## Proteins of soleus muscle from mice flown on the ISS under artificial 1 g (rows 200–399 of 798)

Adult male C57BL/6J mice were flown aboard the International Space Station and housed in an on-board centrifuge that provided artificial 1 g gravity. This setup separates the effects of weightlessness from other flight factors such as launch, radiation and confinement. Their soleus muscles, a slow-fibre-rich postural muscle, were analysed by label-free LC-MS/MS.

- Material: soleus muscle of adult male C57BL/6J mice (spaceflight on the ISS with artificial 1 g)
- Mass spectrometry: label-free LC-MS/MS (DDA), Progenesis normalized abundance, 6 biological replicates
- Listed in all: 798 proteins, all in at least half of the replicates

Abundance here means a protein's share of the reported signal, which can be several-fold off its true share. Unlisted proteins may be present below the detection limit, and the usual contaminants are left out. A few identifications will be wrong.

| gene name | protein name | share (%) |
| --- | --- | --- |
| Vcp | Transitional endoplasmic reticulum ATPase | 0.036 |
| Hspe1 | 10 kDa heat shock protein, mitochondrial | 0.036 |
| Ndufa8 | NADH dehydrogenase [ubiquinone] 1 alpha subcomplex subunit 8 | 0.036 |
| Uqcrb | Cytochrome b-c1 complex subunit 7 | 0.036 |
| Prelp | Prolargin | 0.036 |
| Pebp1 | Phosphatidylethanolamine-binding protein 1 | 0.036 |
| Gbe1 | 1,4-alpha-glucan-branching enzyme | 0.035 |
| Atp1a2/Atp4a | Sodium/potassium-transporting ATPase subunit alpha-2 | 0.035 |
| Arhgdia | Rho GDP-dissociation inhibitor 1 | 0.034 |
| Tufm | Elongation factor Tu, mitochondrial | 0.034 |
| Ndufb10 | NADH dehydrogenase [ubiquinone] 1 beta subcomplex subunit 10 | 0.033 |
| Synpo2 | Synaptopodin-2 | 0.033 |
| Tpt1 | Translationally-controlled tumor protein | 0.032 |
| Atp5mf | ATP synthase F(0) complex subunit f, mitochondrial | 0.032 |
| Aldh4a1 | Delta-1-pyrroline-5-carboxylate dehydrogenase, mitochondrial | 0.031 |
| Ndufb9 | NADH dehydrogenase [ubiquinone] 1 beta subcomplex subunit 9 | 0.031 |
| Crat | Carnitine O-acetyltransferase | 0.03 |
| Myh3 | Myosin-3 | 0.029 |
| Mug1 | Murinoglobulin-1 | 0.029 |
| Adh5 | Alcohol dehydrogenase class-3 | 0.029 |
| Etfdh | Electron transfer flavoprotein-ubiquinone oxidoreductase, mitochondrial | 0.029 |
| Lum | Lumican | 0.029 |
| Ndufv2 | NADH dehydrogenase [ubiquinone] flavoprotein 2, mitochondrial | 0.028 |
| Ech1 | Delta(3,5)-Delta(2,4)-dienoyl-CoA isomerase, mitochondrial | 0.028 |
| Tuba4a | Tubulin alpha-4A chain | 0.028 |
| P4hb | Protein disulfide-isomerase | 0.028 |
| Bin1 | Myc box-dependent-interacting protein 1 | 0.027 |
| Pfn1 | Profilin-1 | 0.026 |
| Ndufa10 | NADH dehydrogenase [ubiquinone] 1 alpha subcomplex subunit 10, mitochondrial | 0.025 |
| Ndufa2 | NADH dehydrogenase [ubiquinone] 1 alpha subcomplex subunit 2 | 0.025 |
| Atp5f1e | ATP synthase F(1) complex subunit epsilon, mitochondrial | 0.024 |
| Ndufa5 | NADH dehydrogenase [ubiquinone] 1 alpha subcomplex subunit 5 | 0.023 |
| Ndufs6 | NADH dehydrogenase [ubiquinone] iron-sulfur protein 6, mitochondrial | 0.023 |
| C3 | Complement C3 | 0.023 |
| Hspa5 | Endoplasmic reticulum chaperone BiP | 0.023 |
| Coq8a | Atypical kinase COQ8A, mitochondrial | 0.023 |
| Hspb2 | Heat shock protein beta-2 | 0.023 |
| Cox7a1 | Cytochrome c oxidase subunit 7A1, mitochondrial | 0.023 |
| Mylk4 | Myosin light chain kinase family member 4 | 0.022 |
| Anxa2 | Annexin A2 | 0.022 |
| Kera | Keratocan | 0.022 |
| Ndufa13 | NADH dehydrogenase [ubiquinone] 1 alpha subcomplex subunit 13 | 0.021 |
| Vdac3 | Non-selective voltage-gated ion channel VDAC3 | 0.021 |
| H3-5 | Histone H3.3C | 0.021 |
| Gstp1 | Glutathione S-transferase P 1 | 0.021 |
| Acads | Short-chain specific acyl-CoA dehydrogenase, mitochondrial | 0.02 |
| Ahsg | Alpha-2-HS-glycoprotein | 0.02 |
| Pdk2 | [Pyruvate dehydrogenase (acetyl-transferring)] kinase isozyme 2, mitochondrial | 0.02 |
| Pdhx | Pyruvate dehydrogenase protein X component, mitochondrial | 0.019 |
| Ndufb5 | NADH dehydrogenase [ubiquinone] 1 beta subcomplex subunit 5, mitochondrial | 0.019 |
| Gdi2 | Rab GDP dissociation inhibitor beta | 0.019 |
| Tcap | Telethonin | 0.019 |
| Eno1 | Alpha-enolase | 0.018 |
| Serpina1e | Alpha-1-antitrypsin 1-5 | 0.018 |
| Ndufs2 | NADH dehydrogenase [ubiquinone] iron-sulfur protein 2, mitochondrial | 0.018 |
| Synpo2l | Synaptopodin 2-like protein | 0.018 |
| Rps3 | Small ribosomal subunit protein uS3 | 0.017 |
| Serpina1b | Alpha-1-antitrypsin 1-2 | 0.017 |
| Hibch | 3-hydroxyisobutyryl-CoA hydrolase, mitochondrial | 0.017 |
| Aspn | Asporin | 0.017 |
| Ppia | Peptidyl-prolyl cis-trans isomerase A | 0.016 |
| Ogn | Mimecan | 0.016 |
| Ephx2 | Bifunctional epoxide hydrolase 2 | 0.016 |
| Ywhaz | 14-3-3 protein zeta/delta | 0.016 |
| Stip1 | Stress-induced-phosphoprotein 1 | 0.015 |
| Mpi | Mannose-6-phosphate isomerase | 0.015 |
| Gsto1 | Glutathione S-transferase omega-1 | 0.015 |
| Ndufa9 | NADH dehydrogenase [ubiquinone] 1 alpha subcomplex subunit 9, mitochondrial | 0.015 |
| Cavin1 | Caveolae-associated protein 1 | 0.015 |
| Bcat2 | Branched-chain-amino-acid aminotransferase, mitochondrial | 0.015 |
| Capzb | F-actin-capping protein subunit beta | 0.015 |
| Prkar2a | cAMP-dependent protein kinase type II-alpha regulatory subunit | 0.014 |
| Pgm1 | Phosphoglucomutase-1 | 0.014 |
| Ppp2r1a | Serine/threonine-protein phosphatase 2A 65 kDa regulatory subunit A alpha isoform | 0.014 |
| Uqcr10 | Cytochrome b-c1 complex subunit 9 | 0.014 |
| Ndufb7 | NADH dehydrogenase [ubiquinone] 1 beta subcomplex subunit 7 | 0.014 |
| Ndufa12 | NADH dehydrogenase [ubiquinone] 1 alpha subcomplex subunit 12 | 0.014 |
| Ndufa7 | NADH dehydrogenase [ubiquinone] 1 alpha subcomplex subunit 7 | 0.014 |
| Hspa1a | Heat shock 70 kDa protein 1A | 0.014 |
| Isoc2a | Isochorismatase domain-containing protein 2A | 0.014 |
| Acot13 | Acyl-coenzyme A thioesterase 13 | 0.014 |
| Nrap | Nebulin-related-anchoring protein | 0.013 |
| Vcl | Vinculin | 0.013 |
| Atp5mg | ATP synthase F(0) complex subunit g, mitochondrial | 0.013 |
| Adprhl1 | Inactive ADP-ribosyltransferase ARH2 | 0.013 |
| Atp1b1 | Sodium/potassium-transporting ATPase subunit beta-1 | 0.013 |
| Actn1 | Alpha-actinin-1 | 0.013 |
| Ablim1 | Actin-binding LIM protein 1 | 0.013 |
| Prdx3 | Thioredoxin-dependent peroxide reductase, mitochondrial | 0.013 |
| Apoa4 | Apolipoprotein A-IV | 0.013 |
| Pccb | Propionyl-CoA carboxylase beta chain, mitochondrial | 0.012 |
| Hibadh | 3-hydroxyisobutyrate dehydrogenase, mitochondrial | 0.012 |
| Glud1 | Glutamate dehydrogenase 1, mitochondrial | 0.012 |
| Cpt1b | Carnitine O-palmitoyltransferase 1, muscle isoform | 0.012 |
| Ca2 | Carbonic anhydrase 2 | 0.012 |
| Prdx6 | Peroxiredoxin-6 | 0.012 |
| Smpx | Small muscular protein | 0.012 |
| Prkaca | cAMP-dependent protein kinase catalytic subunit alpha | 0.011 |
| Tubb4b | Tubulin beta-4B chain | 0.011 |
| Cpt2 | Carnitine O-palmitoyltransferase 2, mitochondrial | 0.011 |
| Eef1g | Elongation factor 1-gamma | 0.011 |
| Ndufs5 | NADH dehydrogenase [ubiquinone] iron-sulfur protein 5 | 0.011 |
| Eif5a/Eif5a2 | Eukaryotic translation initiation factor 5A-1 | 0.011 |
| Nol3 | Nucleolar protein 3 | 0.011 |
| Pgls | 6-phosphogluconolactonase | 0.011 |
| Naca | Nascent polypeptide-associated complex subunit alpha, muscle-specific form | 0.01 |
| Ndufb8 | NADH dehydrogenase [ubiquinone] 1 beta subcomplex subunit 8, mitochondrial | 0.01 |
| Psma6 | Proteasome subunit alpha type-6 | 0.01 |
| Serpina1d | Alpha-1-antitrypsin 1-4 | 0.01 |
| Uchl1 | Ubiquitin carboxyl-terminal hydrolase isozyme L1 | 0.01 |
| Hspa4 | Heat shock 70 kDa protein 4 | 0.01 |
| Msn | Moesin | 0.0099 |
| Nutf2 | Nuclear transport factor 2 | 0.0099 |
| H4c1 | Histone H4 | 0.0098 |
| Anxa5 | Annexin A5 | 0.0096 |
| Ube2v1 | Ubiquitin-conjugating enzyme E2 variant 1 | 0.0094 |
| Atp5pf | ATP synthase peripheral stalk subunit F6, mitochondrial | 0.0094 |
| Myh6 | Myosin-6 | 0.0092 |
| Ran | GTP-binding nuclear protein Ran | 0.0092 |
| Idh1 | Isocitrate dehydrogenase [NADP] cytoplasmic | 0.0091 |
| Ppp1cb | Serine/threonine-protein phosphatase PP1-beta catalytic subunit | 0.0091 |
| Ndufs8 | NADH dehydrogenase [ubiquinone] iron-sulfur protein 8, mitochondrial | 0.0089 |
| Dpysl2 | Dihydropyrimidinase-related protein 2 | 0.0089 |
| Ampd1 | AMP deaminase 1 | 0.0089 |
| Ndufa6 | NADH dehydrogenase [ubiquinone] 1 alpha subcomplex subunit 6 | 0.0088 |
| Chchd3 | MICOS complex subunit Mic19 | 0.0088 |
| Cat | Catalase | 0.0086 |
| Rpsa | Small ribosomal subunit protein uS2 | 0.0086 |
| Rack1 | Small ribosomal subunit protein RACK1 | 0.0085 |
| Tmod4 | Tropomodulin-4 | 0.0085 |
| Mapk12/Mylk | Mitogen-activated protein kinase 12 | 0.0084 |
| Sh3bgr | SH3 domain-binding glutamic acid-rich protein | 0.0084 |
| H2bc4 | Histone H2B type 1-C/E/G | 0.0083 |
| Cfl1 | Cofilin-1 | 0.0081 |
| Ndufb3 | NADH dehydrogenase [ubiquinone] 1 beta subcomplex subunit 3 | 0.0081 |
| Rnh1 | Ribonuclease inhibitor | 0.008 |
| Ces1c | Carboxylesterase 1C | 0.0079 |
| Ctsd | Cathepsin D | 0.0079 |
| Dpt | Dermatopontin | 0.0078 |
| Ube2n | Ubiquitin-conjugating enzyme E2 N | 0.0078 |
| Pdlim7 | PDZ and LIM domain protein 7 | 0.0077 |
| Vapb | Vesicle-associated membrane protein-associated protein B | 0.0077 |
| Aldh1a1 | Aldehyde dehydrogenase 1A1 | 0.0075 |
| Gsn | Gelsolin | 0.0075 |
| Kng1 | Kininogen-1 | 0.0075 |
| Calr | Calreticulin | 0.0074 |
| Cacna2d1 | Voltage-dependent calcium channel subunit alpha-2/delta-1 | 0.0074 |
| Phb1 | Prohibitin 1 | 0.0073 |
| Aifm1 | Apoptosis-inducing factor 1, mitochondrial | 0.0073 |
| Gars1 | Glycine--tRNA ligase | 0.0073 |
| Akr7a2 | Aflatoxin B1 aldehyde reductase member 2 | 0.0072 |
| Cltc | Clathrin heavy chain 1 | 0.0072 |
| Rab10/Rab35/Rab15/… | Ras-related protein Rab-10 | 0.0071 |
| Taldo1 | Transaldolase | 0.007 |
| Myoz3 | Myozenin-3 | 0.007 |
| Nampt | Nicotinamide phosphoribosyltransferase | 0.007 |
| Sod1 | Superoxide dismutase [Cu-Zn] | 0.007 |
| Synpo | Synaptopodin | 0.0069 |
| Ndufb6 | NADH dehydrogenase [ubiquinone] 1 beta subcomplex subunit 6 | 0.0069 |
| Acadsb | Short/branched chain specific acyl-CoA dehydrogenase, mitochondrial | 0.0068 |
| Adk | Adenosine kinase | 0.0068 |
| Phpt1 | 14 kDa phosphohistidine phosphatase | 0.0068 |
| Mif | Macrophage migration inhibitory factor | 0.0067 |
| Dhrs11 | Dehydrogenase/reductase SDR family member 11 | 0.0066 |
| Uqcrq | Cytochrome b-c1 complex subunit 8 | 0.0066 |
| Thbs4 | Thrombospondin-4 | 0.0066 |
| Obscn | Obscurin | 0.0065 |
| Pdpr | Pyruvate dehydrogenase phosphatase regulatory subunit, mitochondrial | 0.0065 |
| Lrpprc | Leucine-rich PPR motif-containing protein, mitochondrial | 0.0064 |
| Klhl40 | Kelch-like protein 40 | 0.0064 |
| Acyp2 | Acylphosphatase-2 | 0.0064 |
| Tuba8 | Tubulin alpha-8 chain | 0.0064 |
| Dusp3 | Dual specificity protein phosphatase 3 | 0.0063 |
| Grhpr | Glyoxylate reductase/hydroxypyruvate reductase | 0.0063 |
| Cd36 | Platelet glycoprotein 4 | 0.0062 |
| Myl6 | Myosin light polypeptide 6 | 0.0062 |
| Cdh13 | Cadherin-13 | 0.0062 |
| Psma2 | Proteasome subunit alpha type-2 | 0.0061 |
| Cisd1 | CDGSH iron-sulfur domain-containing protein 1 | 0.0061 |
| Ndufa11 | NADH dehydrogenase [ubiquinone] 1 alpha subcomplex subunit 11 | 0.0061 |
| Eprs1 | Bifunctional glutamate/proline--tRNA ligase | 0.006 |
| Ube2l3 | Ubiquitin-conjugating enzyme E2 L3 | 0.006 |
| Rps27a | Ubiquitin-ribosomal protein eS31 fusion protein | 0.0059 |
| Nt5c3a | Cytosolic 5'-nucleotidase 3A | 0.0059 |
| Cryz | Quinone oxidoreductase | 0.0058 |
| Hsp90aa1 | Heat shock protein HSP 90-alpha | 0.0058 |
| Hspg2 | Basement membrane-specific heparan sulfate proteoglycan core protein | 0.0057 |
| Ywhah | 14-3-3 protein eta | 0.0057 |
| Otub1 | Ubiquitin thioesterase OTUB1 | 0.0057 |
| Iars2 | Isoleucine--tRNA ligase, mitochondrial | 0.0057 |
| Cavin4 | Caveolae-associated protein 4 | 0.0056 |
| Gstk1 | Glutathione S-transferase kappa 1 | 0.0056 |
| Psmb5 | Proteasome subunit beta type-5 | 0.0055 |
| Phb2 | Prohibitin-2 | 0.0055 |
| Gstm2 | Glutathione S-transferase Mu 2 | 0.0055 |
| Cilp2 | Cartilage intermediate layer protein 2 | 0.0054 |
| Anxa11/Anxa3 | Annexin A11 | 0.0053 |
| Usp5 | Ubiquitin carboxyl-terminal hydrolase 5 | 0.0053 |
| Nap1l4 | Nucleosome assembly protein 1-like 4 | 0.0053 |
| Fhl3 | Four and a half LIM domains protein 3 | 0.0052 |